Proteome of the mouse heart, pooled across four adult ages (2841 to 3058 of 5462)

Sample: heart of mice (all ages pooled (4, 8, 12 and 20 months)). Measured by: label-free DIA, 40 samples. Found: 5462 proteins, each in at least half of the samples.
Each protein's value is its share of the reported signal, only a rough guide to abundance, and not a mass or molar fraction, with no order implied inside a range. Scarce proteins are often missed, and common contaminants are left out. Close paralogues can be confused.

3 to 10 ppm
Gene name,Accession
Abcc4,E9Q236
Abcd1,P48410
Abi1,Q8CBW3
Abraxas2,Q3TCJ1
Acaca,Q5SWU9
Acbd5,Q5XG73
Acly,Q91V92
Acot11,Q8VHQ9
Acot8,P58137
Adpgk,Q8VDL4
Akap11,E9Q777
Akr1c6,P70694
Akt1,P31750
Akt2,Q60823
Ankle2,Q6P1H6
Aplp2,Q06335
Apom,Q9Z1R3
Arf4,P61750
Arl1,P61211
Armc10,Q9D0L7
Asl,Q91YI0
Atp12a,Q9Z1W8
Atp2b4,Q6Q477
AW551984,Q8BGF0
Bag5,Q8CI32
Bhmt,O35490
Bod1,Q5SQY2
Brox,Q8K2Q7
Camk2g,Q923T9
Ccar2,Q8VDP4
Ccdc167,Q9D162
Ccny,Q8BGU5
Cd63,P41731
Cdc42ep4,Q9JM96
Cdkn1b,P46414
Chmp2b,Q8BJF9
Chordc1,Q9D1P4
Chpt1,Q8C025
Col1a1,P11087
Col1a2,Q01149
Commd3,Q63829
Copg1,Q9QZE5
Cox11,Q6P8I6
Cracdl,E9Q3M9
Csnk2a2,O54833
Cul4a,Q3TCH7
Cystm1,Q8K353
Dcun1d1,Q9QZ73
Ddah1,Q9CWS0
Ddx17,Q501J6
Dkc1,Q9ESX5
Dph3,Q8K0W9
Dpy30,Q99LT0
Dynll1,P63168
Eef1e1,Q9D1M4
Emc6,Q9CQW0
Epha4,Q03137
Erc1,Q99MI1
Esyt2,Q3TZZ7
Exoc8,Q6PGF7
Ezh1,P70351
Fabp1,P12710
Fbxl22,Q8C7B6
Fermt3,Q8K1B8
Fmo5,P97872
Fn3krp,Q8K274
Foxred1,Q3TQB2
G3bp2,P97379
Gatb,Q99JT1
Gclm,O09172
Gmpr2,Q99L27
Gnai3,Q9DC51
Golga4,Q91VW5
Gpam,Q61586
Grb14,Q9JLM9
Gsk3a,Q2NL51
Gtpbp1,O08582
H6pd,Q8CFX1
Hars2,Q99KK9
Hebp1,Q9R257
Hexb,P20060
Hspa12a,Q8K0U4
Hspa2,P17156
Hypk,Q9CR41
Igfbp7,Q61581
Ighv1-76,A0A0B4J1N0
Ighv4-1,A0A075B5R5
Ighv6-6,A0A075B5T3
Igkv12-44,A0A140T8M2
Iglc1,A0A0G2JE99
Ist1,Q9CX00
Itgb1bp2,Q9R000
Jagn1,Q5XKN4
Kdm5c,P41230
Lhpp,Q9D7I5
Lmf1,Q3U3R4
Lrp1,Q91ZX7
Lyrm2,Q8R033
Lyve1,Q8BHC0
Macf1,Q9QXZ0
Map1b,P14873
Mfn2,Q80U63
Mia2,Q91ZV0
Miga2,Q8BK03
Mmgt1,Q8K273
Mmrn2,A6H6E2
Mob2,Q8VI63
Mospd1,Q8VEL0
Mrpl52,Q9D0Y8
Myadml2,Q08AU7
Myct1,Q8R411
Ncln,Q8VCM8
Ncstn,P57716
Ndufaf6,A2AIL4
Nop58,Q6DFW4
Nucb2,P81117
Nudt14,Q9D142
Numa1,E9Q7G0
Obsl1,D3YYU8
Ociad2,Q9D8W7
Ogfr,Q99PG2
Ostc,Q78XF5
Otud4,B2RRE7
Parp4,E9PYK3
Pars2,Q8CFI5
Pde2a,Q922S4
Pet100,P0DJE0
Pex14,Q9R0A0
Pggt1b,Q8BUY9
Pigs,Q6PD26
Pip4k2c,Q91XU3
Pir,Q9D711
Pld3,O35405
Plekhm2,Q80TQ5
Plscr1,Q9JJ00
Ppcdc,Q8BZB2
Ppic,P30412
Ppig,A2AR02
Ppih,Q9D868
Ppip5k2,Q6ZQB6
Ppp1r14a,Q91VC7
Ppp1r3d,A2AJW4
Ppp3cb,P48453
Ppp6r3,Q922D4
Prepl,Q8C167
Prkg1,P0C605
Prph,P15331
Prune2,Q52KR3
Psmg2,Q9EST4
Q9CWB7,Q9CWB7
Rab11fip5,Q8R361
Rab24,P35290
Rab3d,P35276
Rab4b,Q91ZR1
Rap1gds1,E9Q912
Rap2c,Q8BU31
Rbm20,Q3UQS8
Rbm28,Q8CGC6
Rftn1,Q6A0D4
Rmdn3,Q3UJU9
Rnaset2a/Rnaset2b,C0HKG5
Rnf123,Q5XPI3
RtcA,Q9D7H3
S100a16,Q9D708
Saraf,Q8R3Q0
Sart3,Q9JLI8
Sash3,Q8K352
Scfd1,Q8BRF7
Scfd2,Q8BTY8
Sec62,Q8BU14
Selenop,P70274
Serpina1c,Q00896
Setd7,Q8VHL1
Sf3a3,Q9D554
Sf3b1,Q99NB9
Sgpl1,Q8R0X7
Sirpa,P97797
Slc12a2,P55012
Slc20a2,Q80UP8
Slc3a2,P10852
Slc44a1,Q6X893
Smarca5,Q91ZW3
Smarcc2,Q6PDG5
Smpd1,Q04519
Smpdl3a,P70158
Smyd5,Q3TYX3
Snrnp200,Q6P4T2
Sntb2,Q61235
Sqstm1,Q64337
Srpk2,O54781
Strn,O55106
Stx8,O88983
Syp,Q62277
Sypl,D6RFU9
Tgoln1/Tgoln2,Q62313
Tmem141,A2AJB2
Tmem167a,Q9CR64
Tmpo,Q61033
Tnni3k,Q5GIG6
Tomm34,Q9CYG7
Tpd52,Q62393
Trappc6b,Q9D289
Trnt1,Q8K1J6
Tubal3,Q3UX10
Twf1,Q91YR1
Twsg1,Q9EP52
Uba2,Q9Z1F9
Ubac1,Q8VDI7
Ube2a,Q9Z255
Ube2f,Q9CY34
Ube2r2,Q6ZWZ2
Uros,P51163
Usp10,P52479
Usp25,P57080
Usp4,P35123
Usp47,Q8BY87
Wdr5,P61965
Wnk1,P83741